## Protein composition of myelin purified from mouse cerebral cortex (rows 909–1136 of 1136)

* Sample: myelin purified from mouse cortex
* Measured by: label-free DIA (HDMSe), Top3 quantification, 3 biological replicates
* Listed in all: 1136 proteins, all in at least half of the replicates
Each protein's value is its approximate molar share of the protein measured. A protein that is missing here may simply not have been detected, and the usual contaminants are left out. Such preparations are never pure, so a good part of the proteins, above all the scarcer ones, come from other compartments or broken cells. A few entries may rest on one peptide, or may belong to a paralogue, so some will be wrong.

rank	symbol	name	amount (ppm)	detected in	usual location
909	Ccny	Cyclin-Y	98	3/3	cell membrane
910	Dnajc11	DnaJ homolog subfamily C member 11	98	3/3	mitochondrion
911	Rack1	Small ribosomal subunit protein RACK1	98	3/3	cell membrane and cytoplasm
912	Ppp1ca	Serine/threonine-protein phosphatase PP1-alpha catalytic subunit	98	3/3	cytoplasm and nucleus
913	Fnbp1	Formin-binding protein 1	98	3/3	cytoplasm and cytoskeleton
914	Aldh1b1	Aldehyde dehydrogenase X, mitochondrial	97	3/3	mitochondrion
915	Iars2	Isoleucine--tRNA ligase, mitochondrial	96	3/3	mitochondrion
916	Gria1	Glutamate receptor 1	96	3/3	cell membrane and endoplasmic reticulum
917	Rpl27a	Large ribosomal subunit protein uL15	96	3/3	cytoplasm
918	Atp12a	Potassium-transporting ATPase alpha chain 2	95	3/3	apical cell membrane
919	Dnaja1	DnaJ homolog subfamily A member 1	94	3/3	membrane and cytoplasm
920	Ttyh1	Protein tweety homolog 1	94	2/3	cell membrane
921	Hspa2	Heat shock-related 70 kDa protein 2	94	3/3	cytoplasm and cytoskeleton
922	Plpp3	Phospholipid phosphatase 3	93	3/3	cell membrane and basolateral cell membrane
923	Cltb	Clathrin light chain B	92	2/3	cytoplasmic vesicle membrane and membrane
924	Glo1	Lactoylglutathione lyase	92	3/3	
925	Pea15	Astrocytic phosphoprotein PEA-15	91	3/3	cytoplasm
926	Vps35	Vacuolar protein sorting-associated protein 35	91	2/3	cytoplasm and membrane
927	Rab3b	Ras-related protein Rab-3B	90	3/3	cell membrane and Golgi
928	Sec23a	Protein transport protein Sec23A	90	2/3	cytoplasmic vesicle and copii-coated vesicle membrane
929	Hk2	Hexokinase-2	90	3/3	mitochondrion and cytoplasm
930	Fahd2a	Oxaloacetate tautomerase Fahd2a, mitochondrial	90	3/3	mitochondrion
931	Rplp0	Large ribosomal subunit protein uL10	90	3/3	nucleus and cytoplasm
932	Fis1	Mitochondrial fission 1 protein	89	3/3	mitochondrion and peroxisome
933	Pde2a	cGMP-dependent 3',5'-cyclic phosphodiesterase	89	2/3	cytoplasm and mitochondrion
934	Iqsec2	IQ motif and SEC7 domain-containing protein 2	89	2/3	cytoplasm
935	Pdgfra	Platelet-derived growth factor receptor alpha	89	2/3	cell membrane and cell projection
936	Gna12	Guanine nucleotide-binding protein subunit alpha-12	89	3/3	cell membrane and lateral cell membrane
937	Ppif	Peptidyl-prolyl cis-trans isomerase F, mitochondrial	89	3/3	mitochondrion
938	Erc2	ERC protein 2	88	2/3	cytoplasm and synapse
939	Ldhc	L-lactate dehydrogenase C chain	88	3/3	cytoplasm
940	Fsd1	Fibronectin type III and SPRY domain-containing protein 1	88	3/3	cytoplasm and cytoskeleton
941	Prkce	Protein kinase C epsilon type	88	3/3	cytoplasm and cytoskeleton
942	Syt2	Synaptotagmin-2	88	3/3	cytoplasmic vesicle and secretory vesicle
943	Slc4a1	Band 3 anion transport protein	88	2/3	cell membrane and basolateral cell membrane
944	Mcts2	Malignant T-cell-amplified sequence 2	88	3/3	cytoplasm
945	Slc25a18	Mitochondrial glutamate carrier 2	87	3/3	mitochondrion
946	Phyhipl	Phytanoyl-CoA hydroxylase-interacting protein-like	87	3/3	
947	Pdcd10	Programmed cell death protein 10	86	2/3	cytoplasm and Golgi
948	Tomm6	Mitochondrial import receptor subunit TOM6 homolog	86	3/3	mitochondrion
949	Hdac11	Histone deacetylase 11	85	3/3	nucleus
950	Ube2i	SUMO-conjugating enzyme UBC9	84	2/3	nucleus and cytoplasm
951	Hmox2	Heme oxygenase 2	84	3/3	microsome membrane and endoplasmic reticulum
952	Rgs7bp	Regulator of G-protein signaling 7-binding protein	84	3/3	nucleus and cytoplasm
953	Snx12	Sorting nexin-12	84	3/3	membrane
954	Gstm2	Glutathione S-transferase Mu 2	84	3/3	cytoplasm
955	Timm29	Mitochondrial import inner membrane translocase subunit Tim29	82	2/3	mitochondrion
956	Pygl	Glycogen phosphorylase, liver form	82	2/3	cytoplasm and cytosol
957	Dnajc6	Auxilin	82	2/3	cytoplasmic vesicle and clathrin-coated vesicle
958	Flt1	Vascular endothelial growth factor receptor 1	82	2/3	cell membrane and endosome
959	Ncdn	Neurochondrin	82	3/3	cytoplasm and cytosol
960	Ctnnd2	Catenin delta-2	82	2/3	nucleus and cell junction
961	Hkdc1	Hexokinase HKDC1	82	3/3	cytoplasm and mitochondrion
962	Tcp1	T-complex protein 1 subunit alpha	81	3/3	cytoplasm and cytosol
963	Chordc1	Cysteine and histidine-rich domain-containing protein 1	81	3/3	
964	Gdap1l1	Ganglioside-induced differentiation-associated protein 1-like 1	80	2/3	
965	Cct7	T-complex protein 1 subunit eta	80	2/3	cytoplasm
966	Slc12a1	Solute carrier family 12 member 1	80	3/3	apical cell membrane
967	Aldh6a1	Methylmalonate-semialdehyde/malonate-semialdehyde dehydrogenase [acylating], mitochondrial	79	2/3	mitochondrion
968	Gnat2	Guanine nucleotide-binding protein G(t) subunit alpha-2	79	3/3	cell projection and cilium
969	Exph5	Exophilin-5	79	2/3	
970	Them4	Acyl-coenzyme A thioesterase THEM4	78	2/3	cell membrane and cell projection
971	Dctn1	Dynactin subunit 1	78	2/3	cytoplasm and cytoskeleton
972	Cab39l	Calcium-binding protein 39-like	78	3/3	
973	Tmod2	Tropomodulin-2	77	3/3	cytoplasm and cytoskeleton
974	Akr1b1	Aldo-keto reductase family 1 member B1	77	2/3	cytoplasm
975	Actr1b	Beta-centractin	77	3/3	cytoplasm and cytoskeleton
976	Cyfip1	Cytoplasmic FMR1-interacting protein 1	77	3/3	cytoplasm and perinuclear region
977	Pygm	Glycogen phosphorylase, muscle form	77	3/3	
978	Adh5	Alcohol dehydrogenase class-3	76	3/3	cytoplasm
979	Ddah2	Putative hydrolase DDAH2	76	3/3	cytoplasm and mitochondrion
980	Abhd17b	Alpha/beta hydrolase domain-containing protein 17B	76	3/3	cell membrane and recycling endosome membrane
981	Fkbp8	Peptidyl-prolyl cis-trans isomerase FKBP8	76	3/3	mitochondrion
982	Ddah1	N(G),N(G)-dimethylarginine dimethylaminohydrolase 1	76	3/3	
983	Dync1i2	Cytoplasmic dynein 1 intermediate chain 2	75	3/3	cytoplasm and cytoskeleton
984	H2bu2	H2B.U histone 2	75	2/3	nucleus and chromosome
985	Timm9	Mitochondrial import inner membrane translocase subunit Tim9	75	3/3	mitochondrion
986	Slc25a31	ADP/ATP translocase 4	75	3/3	mitochondrion and membrane
987	Chmp6	Charged multivesicular body protein 6	74	2/3	endomembrane system and endosome membrane
988	Rpl4	Large ribosomal subunit protein uL4	73	3/3	cytoplasm
989	Rhot2	Mitochondrial Rho GTPase 2	73	2/3	mitochondrion
990	Pip4k2b	Phosphatidylinositol 5-phosphate 4-kinase type-2 beta	73	3/3	endoplasmic reticulum and cell membrane
991	Hspa1l	Heat shock 70 kDa protein 1-like	72	3/3	
992	Maob	Amine oxidase [flavin-containing] B	72	2/3	mitochondrion
993	Hdhd2	Haloacid dehalogenase-like hydrolase domain-containing protein 2	71	2/3	
994	Rab8a	Ras-related protein Rab-8A	71	3/3	cell membrane and Golgi
995	Aldh3b2	Aldehyde dehydrogenase family 3 member B2	71	3/3	lipid droplet
996	Rab33b	Ras-related protein Rab-33B	70	3/3	Golgi and preautophagosomal structure membrane
997	Mtx1	Metaxin-1	70	3/3	mitochondrion
998	Mfn2	Mitofusin-2	70	2/3	mitochondrion
999	Arl6ip5	PRA1 family protein 3	70	2/3	endoplasmic reticulum and cell membrane
1000	Acat2	Acetyl-CoA acetyltransferase, cytosolic	70	2/3	cytoplasm and cytosol
1001	Tomm22	Mitochondrial import receptor subunit TOM22 homolog	69	2/3	mitochondrion
1002	Cacnb4	Voltage-dependent L-type calcium channel subunit beta-4	68	2/3	
1003	Timm22	Mitochondrial import inner membrane translocase subunit Tim22	68	2/3	mitochondrion
1004	Tpm1	Tropomyosin alpha-1 chain	67	2/3	cytoplasm and cytoskeleton
1005	Hk3	Hexokinase-3	67	3/3	
1006	Mcam	Cell surface glycoprotein MUC18	67	2/3	membrane
1007	Me3	NADP-dependent malic enzyme, mitochondrial	67	3/3	mitochondrion
1008	Dnm2	Dynamin-2	67	3/3	cytoplasm and cytoskeleton
1009	Snap47	Synaptosomal-associated protein 47	66	3/3	endomembrane system and cytoplasm
1010	Olfm1	Noelin	66	2/3	secreted and synapse
1011	Atp2a3	Sarcoplasmic/endoplasmic reticulum calcium ATPase 3	66	3/3	endoplasmic reticulum and sarcoplasmic reticulum membrane
1012	Ykt6	Synaptobrevin homolog YKT6	65	3/3	cytoplasm and cytosol
1013	Myl6b	Myosin light chain 6B	65	2/3	
1014	Etfb	Electron transfer flavoprotein subunit beta	65	2/3	mitochondrion
1015	Capza1	F-actin-capping protein subunit alpha-1	65	3/3	cytoplasm and cytoskeleton
1016	Ehd4	EH domain-containing protein 4	65	3/3	early endosome membrane and recycling endosome membrane
1017	Sbds	Ribosome maturation protein SBDS	65	3/3	cytoplasm and nucleus
1018	Npepps	Puromycin-sensitive aminopeptidase	64	2/3	cytoplasm and cytosol
1019	Fbxo2	F-box only protein 2	64	3/3	cytoplasm and microsome membrane
1020	Pklr	Pyruvate kinase PKLR	63	3/3	
1021	Mtfp1	Mitochondrial fission process protein 1	63	3/3	mitochondrion
1022	Kcna5	Potassium voltage-gated channel subfamily A member 5	62	2/3	cell membrane
1023	Ctnna1	Catenin alpha-1	62	2/3	cytoplasm and cytoskeleton
1024	Rasa3	Ras GTPase-activating protein 3	61	3/3	
1025	Tubb1	Tubulin beta-1 chain	61	3/3	cytoplasm and cytoskeleton
1026	Hint2	Adenosine 5'-monophosphoramidase HINT2	61	2/3	mitochondrion
1027	Rac3	Ras-related C3 botulinum toxin substrate 3	61	3/3	cytoplasm and endomembrane system
1028	Denr	Density-regulated protein	60	2/3	cytoplasm
1029	Fyn	Tyrosine-protein kinase Fyn	60	3/3	cytoplasm and nucleus
1030	Mapre3	Microtubule-associated protein RP/EB family member 3	60	2/3	cytoplasm and cytoskeleton
1031	Nlgn3	Neuroligin-3	60	2/3	cell membrane and synapse
1032	Rpl14	Large ribosomal subunit protein eL14	60	3/3	cytoplasm
1033	Q8C3W1	Uncharacterized protein C1orf198 homolog	60	2/3	cytoplasm
1034	Psma5	Proteasome subunit alpha type-5	59	3/3	cytoplasm and nucleus
1035	Mvp	Major vault protein	59	3/3	cytoplasm and nucleus
1036	Aldh1a7	Aldehyde dehydrogenase, cytosolic 1	59	2/3	cytoplasm
1037	Ntrk2	BDNF/NT-3 growth factors receptor	59	2/3	cell membrane and endosome membrane
1038	Eif5a2	Eukaryotic translation initiation factor 5A-2	59	2/3	cytoplasm and nucleus
1039	Cspg5	Chondroitin sulfate proteoglycan 5	59	2/3	cell membrane and synaptic cell membrane
1040	Dmtn	Dematin	58	2/3	cytoplasm and cytosol
1041	Yes1	Tyrosine-protein kinase Yes	58	3/3	cell membrane and cytoplasm
1042	Cndp2	Cytosolic non-specific dipeptidase	58	3/3	cytoplasm
1043	Actr3b	Actin-related protein 3B	58	3/3	cytoplasm and cytoskeleton
1044	Dusp22	Dual specificity protein phosphatase 22	58	2/3	cytoplasm
1045	Slc25a25	Mitochondrial adenyl nucleotide antiporter SLC25A25	58	2/3	mitochondrion
1046	Atp2a1	Sarcoplasmic/endoplasmic reticulum calcium ATPase 1	56	3/3	endoplasmic reticulum and sarcoplasmic reticulum membrane
1047	Ist1	IST1 homolog	56	2/3	cytoplasmic vesicle and cytoplasm
1048	Gabra1	Gamma-aminobutyric acid receptor subunit alpha-1	55	2/3	postsynaptic cell membrane and cell membrane
1049	Scrn1	Secernin-1	55	2/3	cytoplasm
1050	Grpel1	GrpE protein homolog 1, mitochondrial	55	2/3	mitochondrion
1051	Lgi2	Leucine-rich repeat LGI family member 2	55	2/3	secreted
1052	Gapdhs	Glyceraldehyde-3-phosphate dehydrogenase, testis-specific	54	3/3	cytoplasm
1053	Tpm2	Tropomyosin beta chain	54	2/3	cytoplasm and cytoskeleton
1054	Psmb1	Proteasome subunit beta type-1	54	3/3	cytoplasm and nucleus
1055	Isoc2a	Isochorismatase domain-containing protein 2A	54	2/3	cytoplasm and nucleus
1056	Synj2bp	Synaptojanin-2-binding protein	53	2/3	mitochondrion and cytoplasm
1057	Ppp2r2a	Serine/threonine-protein phosphatase 2A 55 kDa regulatory subunit B alpha isoform	53	2/3	
1058	Scarb2	Lysosome membrane protein 2	53	2/3	lysosome
1059	Kcna6	Potassium voltage-gated channel subfamily A member 6	53	3/3	cell membrane
1060	Rab22a	Ras-related protein Rab-22A	53	3/3	endosome membrane and cell membrane
1061	Rap2c	Ras-related protein Rap-2c	52	3/3	cytoplasm and recycling endosome membrane
1062	Rab37	Ras-related protein Rab-37	52	2/3	cytoplasmic vesicle and cell projection
1063	Ptn	Pleiotrophin	51	2/3	secreted
1064	Stmn1	Stathmin	50	2/3	cytoplasm and cytoskeleton
1065	Fn3krp	Ketosamine-3-kinase	50	2/3	
1066	Psmb2	Proteasome subunit beta type-2	49	2/3	cytoplasm and nucleus
1067	Map3k21	Mitogen-activated protein kinase kinase kinase 21	49	2/3	
1068	Acyp1	Acylphosphatase-1	49	2/3	
1069	Mrrf	Ribosome-recycling factor, mitochondrial	49	2/3	mitochondrion
1070	Rab15	Ras-related protein Rab-15	49	3/3	cell membrane
1071	Nrcam	Neuronal cell adhesion molecule	48	2/3	cell membrane and cell projection
1072	Prxl2a	Peroxiredoxin-like 2A	48	3/3	cytoplasm and secreted
1073	Mpst	3-mercaptopyruvate sulfurtransferase	48	2/3	cytoplasm and mitochondrion
1074	Rab39b	Ras-related protein Rab-39B	48	3/3	cell membrane and cytoplasmic vesicle membrane
1075	Kdr	Vascular endothelial growth factor receptor 2	47	2/3	cell junction and endoplasmic reticulum
1076	Gstp2	Glutathione S-transferase P 2	47	2/3	
1077	Sec22b	Vesicle-trafficking protein SEC22b	47	2/3	endoplasmic reticulum and Golgi
1078	Clip1	CAP-Gly domain-containing linker protein 1	46	2/3	cytoplasm and cytoskeleton
1079	Synpr	Synaptoporin	45	2/3	cytoplasmic vesicle and secretory vesicle
1080	Rras	Ras-related protein R-Ras	45	2/3	cell membrane
1081	Rps3	Small ribosomal subunit protein uS3	45	3/3	cytoplasm and nucleus
1082	Fgr	Tyrosine-protein kinase Fgr	44	2/3	cell membrane and cell projection
1083	Cfap52	Cilia- and flagella-associated protein 52	44	2/3	cytoplasm and cytoskeleton
1084	Gng10	Guanine nucleotide-binding protein G(I)/G(S)/G(O) subunit gamma-10	44	2/3	cell membrane
1085	Deup1	Deuterosome assembly protein 1	44	2/3	cytoplasm
1086	Lin7b	Protein lin-7 homolog B	44	3/3	cell membrane and basolateral cell membrane
1087	Hspa12b	Heat shock 70 kDa protein 12B	44	3/3	
1088	Slc25a46	Mitochondrial outer membrane protein SLC25A46	43	2/3	mitochondrion
1089	Kcna4	Potassium voltage-gated channel subfamily A member 4	43	3/3	cell membrane and cell projection
1090	Kif2b	Kinesin-like protein KIF2B	43	3/3	cytoplasm and cytoskeleton
1091	Mical3	[F-actin]-monooxygenase MICAL3	42	2/3	cytoplasm and cell cortex
1092	Pgd	6-phosphogluconate dehydrogenase, decarboxylating	42	3/3	cytoplasm
1093	Hspa1a	Heat shock 70 kDa protein 1A	42	3/3	cytoplasm and nucleus
1094	Esd	S-formylglutathione hydrolase	42	2/3	cytoplasm and cytoplasmic vesicle
1095	Snap23	Synaptosomal-associated protein 23	42	2/3	cell membrane and synapse
1096	Wdr13	WD repeat-containing protein 13	42	2/3	nucleus
1097	Hspa4	Heat shock 70 kDa protein 4	41	2/3	cytoplasm
1098	Armc10	Armadillo repeat-containing protein 10	41	2/3	endoplasmic reticulum and mitochondrion
1099	Gabrb3	Gamma-aminobutyric acid receptor subunit beta-3	41	2/3	postsynaptic cell membrane and cell membrane
1100	Shisa7	Protein shisa-7	41	2/3	postsynaptic density membrane
1101	Gpc1	Glypican-1	41	2/3	cell membrane and endosome
1102	St13	Hsc70-interacting protein	40	2/3	cytoplasm
1103	Kcna3	Potassium voltage-gated channel subfamily A member 3	40	2/3	cell membrane
1104	Top2b	DNA topoisomerase 2-beta	40	2/3	nucleus and nucleolus
1105	Tagln2	Transgelin-2	39	3/3	
1106	Fam131b	Protein FAM131B	37	2/3	
1107	Ppp3cb	Serine/threonine-protein phosphatase 2B catalytic subunit beta isoform	37	2/3	cytoplasm
1108	Rgs17	Regulator of G-protein signaling 17	36	2/3	membrane and synapse
1109	Atp6v1c2	V-type proton ATPase subunit C 2	36	3/3	
1110	Prps1	Ribose-phosphate pyrophosphokinase 1	36	2/3	
1111	Cdc42ep1	Cdc42 effector protein 1	36	2/3	endomembrane system and cytoplasm
1112	Gnat1	Guanine nucleotide-binding protein G(t) subunit alpha-1	35	3/3	cell projection and cilium
1113	Hbb-b2	Hemoglobin subunit beta-2	35	2/3	
1114	Rps18	Small ribosomal subunit protein uS13	35	2/3	cytoplasm
1115	Acaa2	3-ketoacyl-CoA thiolase, mitochondrial	35	2/3	mitochondrion
1116	Kit	Mast/stem cell growth factor receptor Kit	33	2/3	cell membrane and cytoplasm
1117	Impa1	Inositol monophosphatase 1	33	2/3	cytoplasm
1118	Cdipt	CDP-diacylglycerol--inositol 3-phosphatidyltransferase	33	2/3	endoplasmic reticulum and cell membrane
1119	Lck	Proto-oncogene tyrosine-protein kinase LCK	33	2/3	cell membrane and cytoplasm
1120	Cpd	Carboxypeptidase D	32	3/3	cell membrane
1121	Snx3	Sorting nexin-3	32	2/3	early endosome and cytoplasmic vesicle
1122	Gnb3	Guanine nucleotide-binding protein G(I)/G(S)/G(T) subunit beta-3	30	2/3	
1123	Rab12	Ras-related protein Rab-12	29	3/3	recycling endosome membrane and lysosome
1124	Cdk4	Cyclin-dependent kinase 4	29	2/3	cytoplasm and nucleus
1125	Gstm7	Glutathione S-transferase Mu 7	29	2/3	cytoplasm
1126	Spag5	Sperm-associated antigen 5	29	2/3	cytoplasm and cytoskeleton
1127	Rab2b	Ras-related protein Rab-2B	29	2/3	cell membrane and endoplasmic reticulum
1128	Rps14	Small ribosomal subunit protein uS11	27	2/3	cytoplasm and nucleus
1129	Cttn	Src substrate cortactin	26	2/3	cytoplasm and cytoskeleton
1130	Rpl12	Large ribosomal subunit protein uL11	26	2/3	cytoplasm
1131	Ankrd27	Ankyrin repeat domain-containing protein 27	26	2/3	early endosome and late endosome
1132	Ighg2b	Immunoglobulin heavy constant gamma 2B	25	2/3	cell membrane and secreted
1133	Krt8	Keratin, type II cytoskeletal 8	23	3/3	cytoplasm and nucleus
1134	Rpl30	Large ribosomal subunit protein eL30	23	2/3	cytoplasm
1135	Cpne5	Copine-5	20	2/3	perikaryon and cell projection
1136	Aldob	Fructose-bisphosphate aldolase B	18	2/3	cytoplasm and cytosol